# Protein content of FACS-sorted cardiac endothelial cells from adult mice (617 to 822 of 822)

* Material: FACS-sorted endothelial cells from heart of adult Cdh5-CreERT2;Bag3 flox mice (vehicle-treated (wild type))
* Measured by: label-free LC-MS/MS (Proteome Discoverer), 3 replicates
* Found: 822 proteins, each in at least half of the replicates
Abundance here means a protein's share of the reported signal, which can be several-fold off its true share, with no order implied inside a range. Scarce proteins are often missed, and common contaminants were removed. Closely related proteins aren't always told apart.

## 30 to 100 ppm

| gene | protein name |
| --- | --- |
| Abcg2 | Broad substrate specificity ATP-binding cassette transporter ABCG2 |
| Adgre5 | Adhesion G protein-coupled receptor E5 |
| Adh1 | Alcohol dehydrogenase 1 |
| Afdn | Afadin, adherens junction formation factor |
| Aoc3 | Amine oxidase [copper-containing] 3 |
| Ap1m1 | AP-1 complex subunit mu-1 |
| Ap2s1 | AP-2 complex subunit sigma |
| Apob | Apolipoprotein B-100 |
| Arhgap1 | Rho GTPase activating protein 1 |
| Arrb1 | Beta-arrestin-1 |
| Bclaf1 | Bcl-2-associated transcription factor 1 |
| Cald1 | Caldesmon 1 |
| Capn1 | Calpain-1 catalytic subunit |
| Cct4 | T-complex protein 1 subunit delta |
| Cct8 | T-complex protein 1 subunit theta |
| Cenpv | Centromere protein V |
| Chd4 | DNA helicase |
| Ckb | Creatine kinase B-type |
| Clic4 | Chloride intracellular channel protein 4 |
| Csnk2a1 | Casein kinase II subunit alpha |
| Csrp1 | Cysteine and glycine-rich protein 1 |
| Ddah1 | N(G),N(G)-dimethylarginine dimethylaminohydrolase 1 |
| Ddx21 | Nucleolar RNA helicase 2 |
| Dpysl3 | Dihydropyrimidinase-like 3 |
| Eif2s3x | Eukaryotic translation initiation factor 2 subunit 3, X-linked |
| Eif3b | Eukaryotic translation initiation factor 3 subunit B |
| Eif3f | Eukaryotic translation initiation factor 3 subunit F |
| Endod1 | Endonuclease domain-containing 1 protein |
| Epb41l2 | Band 4.1-like protein 2 |
| Fermt2 | Fermitin family homolog 2 |
| G3bp1 | Ras GTPase-activating protein-binding protein 1 |
| Gdi1 | Rab GDP dissociation inhibitor alpha |
| Glg1 | Golgi apparatus protein 1 |
| Gm2663 | Predicted gene 2663 |
| Gstm2 | Glutathione S-transferase Mu 2 |
| Hnrnph3 | Heterogeneous nuclear ribonucleoprotein H3 |
| Hyou1 | Hypoxia up-regulated protein 1 |
| Impdh2 | Inosine-5'-monophosphate dehydrogenase 2 |
| Kctd12 | Potassium channel tetramerisation domain containing 12 |
| Kpnb1 | Importin subunit beta-1 |
| Lman2 | Vesicular integral-membrane protein VIP36 |
| Lonp1 | Lon protease homolog, mitochondrial |
| M6pr | Cation-dependent mannose-6-phosphate receptor |
| Maoa | Amine oxidase [flavin-containing] A |
| Mbd2 | Methyl-CpG-binding domain protein 2 |
| Mcam | Cell surface glycoprotein MUC18 |
| Myo18a | Myosin XVIIIA |
| Nop56 | Nucleolar protein 56 |
| Nras | GTPase NRas |
| Ostf1 | Osteoclast-stimulating factor 1 |
| Pald1 | Paladin |
| Pcyox1 | Prenylcysteine oxidase 1 |
| Pfn1 | Profilin-1 |
| Pon2 | Serum paraoxonase/arylesterase 2 |
| Ppp2cb | Serine/threonine-protein phosphatase 2A catalytic subunit beta isoform |
| Prpf31 | U4/U6 small nuclear ribonucleoprotein Prp31 |
| Psmb9 | Proteasome subunit beta |
| Psmd14 | 26S proteasome non-ATPase regulatory subunit 14 |
| Ptk2 | Focal adhesion kinase 1 |
| Rab14 | Ras-related protein Rab-14 |
| Rab1b | small monomeric GTPase |
| Rbm8a | RNA-binding protein 8A |
| Rcn2 | Reticulocalbin-2 |
| Rpl22 | Large ribosomal subunit protein eL22 |
| Ruvbl2 | RuvB-like 2 |
| Sec22b | Vesicle-trafficking protein SEC22b |
| Serpina3k | Serine (or cysteine) peptidase inhibitor, clade A, member 3K |
| Serpinb6a | Serpin B6 |
| Sin3a | Paired amphipathic helix protein Sin3a |
| Slc25a24 | Mitochondrial adenyl nucleotide antiporter SLC25A24 |
| Slc4a1 | Band 3 anion transport protein |
| Smarce1 | SWI/SNF-related matrix-associated actin-dependent regulator of chromatin subfamily E member 1 |
| Snrpa1 | U2 small nuclear ribonucleoprotein A' |
| Stat1 | Signal transducer and activator of transcription |
| Stat3 | Signal transducer and activator of transcription 3 |
| Sun2 | SUN domain-containing protein 2 |
| Tagln | Transgelin |
| Tns2 | Tensin-2 |
| Tomm70 | Mitochondrial import receptor subunit TOM70 |
| Tra2b | Transformer-2 protein homolog beta |
| Ube2n | Ubiquitin-conjugating enzyme E2 N |
| Uggt1 | UDP-glucose:glycoprotein glucosyltransferase 1 |
| Vapb | Vesicle-associated membrane protein, associated protein B and C |

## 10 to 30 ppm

| gene | protein name |
| --- | --- |
| Ablim3 | Actin-binding LIM protein 3 |
| Acaa1a | 3-ketoacyl-CoA thiolase A, peroxisomal |
| Acin1 | Apoptotic chromatin condensation inducer in the nucleus |
| Acsf2 | Medium-chain acyl-CoA ligase ACSF2, mitochondrial |
| Afap1l1 | Actin filament-associated protein 1-like 1 |
| Ahcyl2 | Putative adenosylhomocysteinase 3 |
| Ak2 | Adenylate kinase 2, mitochondrial |
| Anpep | Aminopeptidase N |
| Arf6 | ADP-ribosylation factor 6 |
| Asah1 | Acid ceramidase |
| Ass1 | Argininosuccinate synthase |
| Baz1b | Tyrosine-protein kinase BAZ1B |
| Bcam | Basal cell adhesion molecule |
| Blvrb | Biliverdin reductase B |
| Casq1 | Calsequestrin-1 |
| Cbr1 | Carbonyl reductase [NADPH] 1 |
| Ccar2 | Cell cycle and apoptosis regulator protein 2 |
| Cct5 | T-complex protein 1 subunit epsilon |
| Clint1 | Clathrin interactor 1 |
| Copb1 | Coatomer subunit beta |
| Coro1a | Coronin-1A |
| Dbi | Acyl-CoA-binding protein |
| Dcps | m7GpppX diphosphatase |
| Ddx1 | ATP-dependent RNA helicase DDX1 |
| Dnaja2 | DnaJ homolog subfamily A member 2 |
| Dnajb11 | DnaJ homolog subfamily B member 11 |
| Dync1li2 | Cytoplasmic dynein 1 light intermediate chain 2 |
| Eci2 | Enoyl-CoA delta isomerase 2 |
| Enpp4 | Bis(5'-adenosyl)-triphosphatase enpp4 |
| Eogt | EGF domain-specific O-linked N-acetylglucosamine transferase |
| Eppk1 | Epiplakin 1 |
| Eps15 | Epidermal growth factor receptor pathway substrate 15 |
| Eps15l1 | Epidermal growth factor receptor pathway substrate 15-like 1 |
| Erlin2 | Erlin-2 |
| Erp29 | Endoplasmic reticulum resident protein 29 |
| Esd | S-formylglutathione hydrolase |
| Ezr | Ezrin |
| Fbl | rRNA 2'-O-methyltransferase fibrillarin |
| Fkbp9 | Peptidyl-prolyl cis-trans isomerase FKBP9 |
| Flot2 | Flotillin |
| Fmnl3 | Formin-like protein 3 |
| Ftl1 | Ferritin light chain 1 |
| Gbp2 | Guanylate-binding protein 2 |
| Gm20521 | Predicted gene 20521 |
| Gstp1 | Glutathione S-transferase P 1 |
| Hip1 | Huntingtin-interacting protein 1 |
| Hspa4 | Heat shock 70 kDa protein 4 |
| Idh1 | Isocitrate dehydrogenase [NADP] cytoplasmic |
| Krt8 | Keratin, type II cytoskeletal 8 |
| Lamp1 | Lysosome-associated membrane glycoprotein 1 |
| Lta4h | Leukotriene A-4 hydrolase |
| Manf | Mesencephalic astrocyte-derived neurotrophic factor |
| Mbp | Myelin basic protein |
| Mogs | Mannosyl-oligosaccharide glucosidase |
| Myl1 | Myosin light chain 1/3, skeletal muscle isoform |
| Naca | Nascent polypeptide-associated complex subunit alpha, muscle-specific form |
| Nap1l1 | Nucleosome assembly protein 1-like 1 |
| Nid1 | Nidogen-1 |
| Nup210 | Nuclear pore membrane glycoprotein 210 |
| Nup62 | Nuclear pore glycoprotein p62 |
| Oat | Ornithine aminotransferase, mitochondrial |
| Pa2g4 | Proliferation-associated protein 2G4 |
| Pak2 | Serine/threonine-protein kinase PAK 2 |
| Pcca | Propionyl-CoA carboxylase alpha chain, mitochondrial |
| Pcyt1b | Choline-phosphate cytidylyltransferase B |
| Pds5a | PDS5 cohesin associated factor A |
| Pds5b | PDS5 cohesin associated factor B |
| Pgam1 | Phosphoglycerate mutase 1 |
| Pitpna | Phosphatidylinositol transfer protein alpha isoform |
| Pml | Protein PML |
| Prkar2a | cAMP-dependent protein kinase type II-alpha regulatory subunit |
| Prkcsh | Glucosidase 2 subunit beta |
| Prpf6 | Pre-mRNA-processing factor 6 |
| Psip1 | PC4 and SFRS1-interacting protein |
| Psmb4 | Proteasome subunit beta type-4 |
| Psmd5 | 26S proteasome non-ATPase regulatory subunit 5 |
| Psme2 | Proteasome activator complex subunit 2 |
| Rab5a | Ras-related protein Rab-5A |
| Rack1 | Small ribosomal subunit protein RACK1 |
| Rcn1 | Reticulocalbin-1 |
| Rps3a | Small ribosomal subunit protein eS1 |
| Sarnp | SAP domain-containing ribonucleoprotein |
| Sec11a | Signal peptidase complex catalytic subunit SEC11 |
| Serpinb1a | Leukocyte elastase inhibitor A |
| Sf1 | Splicing factor 1 |
| Sh3glb1 | Endophilin-B1 |
| Slc16a1 | Monocarboxylate transporter 1 |
| Smarca5 | SWI/SNF-related matrix-associated actin-dependent regulator of chromatin subfamily A member 5 |
| Snx2 | Sorting nexin-2 |
| Snx3 | Sorting nexin-3 |
| Spr | Sepiapterin reductase |
| Ssrp1 | FACT complex subunit SSRP1 |
| Stip1 | Stress-induced-phosphoprotein 1 |
| Stxbp1 | Syntaxin-binding protein 1 |
| Syne2 | Nesprin-2 |
| Tcp1 | T-complex protein 1 subunit alpha |
| Tppp3 | Tubulin polymerization-promoting protein family member 3 |
| Tsn | Translin |
| Txnl1 | Thioredoxin-like 1 |
| Vwa5a | von Willebrand factor A domain-containing protein 5A |
| Wdr1 | WD repeat-containing protein 1 |
| Ywhag | 14-3-3 protein gamma |

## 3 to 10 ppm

| gene | protein |
| --- | --- |
| Add3 | Gamma-adducin |
| Ces1d | Carboxylesterase 1D |
| Ddb1 | DNA damage-binding protein 1 |
| Dock9 | Dedicator of cytokinesis protein 9 |
| Ece1 | Endothelin-converting enzyme 1 |
| Fli1 | Friend leukemia integration 1 transcription factor |
| Ktn1 | Kinectin 1 |
| Mtdh | Protein LYRIC |
| Mydgf | Myeloid-derived growth factor |
| Nampt | Nicotinamide phosphoribosyltransferase |
| Nap1l4 | Nap1l4 protein |
| Ncald | Neurocalcin-delta |
| Nomo1 | BOS complex subunit NOMO1 |
| Psmc3 | Proteasome (prosome, macropain) 26S subunit, ATPase 3 |
| Psmc5 | 26S proteasome regulatory subunit 8 |
| Ptgs1 | Prostaglandin G/H synthase 1 |
| Rprd1b | Regulation of nuclear pre-mRNA domain-containing protein 1B |
| Snap23 | Synaptosomal-associated protein |
| Synm | Synemin |
| Tap1 | Antigen peptide transporter 1 |
| Txndc5 | Thioredoxin domain-containing protein 5 |